Bacillus subtilis yueB ESX secretion system protein YueB

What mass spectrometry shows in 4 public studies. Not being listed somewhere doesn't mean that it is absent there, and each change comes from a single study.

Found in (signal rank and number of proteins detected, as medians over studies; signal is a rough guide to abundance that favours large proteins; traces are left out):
  pellicle biofilm [rank 650 of 2500 (1 study)]
  cultured cells [rank 1100 of 1700 (3 studies, 1000 to 1200)]

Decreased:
  Bacillus subtilis PY79 wild-type cells | 3% ethanol (60 min) vs untreated | 2.4-fold (n=3)
  Bacillus subtilis PY79 cells with clean deletion of rsbRA-rsbS and all other stressosome components | 3% ethanol (60 min) vs untreated, in stressosome deletion strain | 3-fold (n=3)
  Bacillus subtilis PY79 cells with stop codons in rsbRA and rsbS and deletion of other stressosome components | 3% ethanol (60 min) vs untreated, in rsbRA/rsbS stop-codon strain | 3-fold (n=3)
  pellicle biofilm of Bacillus subtilis NCIB 3610 | 20 h vs 8 h of biofilm growth | 2-fold (n=3)
  pellicle biofilm of Bacillus subtilis NCIB 3610 | 32 h vs 8 h of biofilm growth | 1.6-fold (n=3)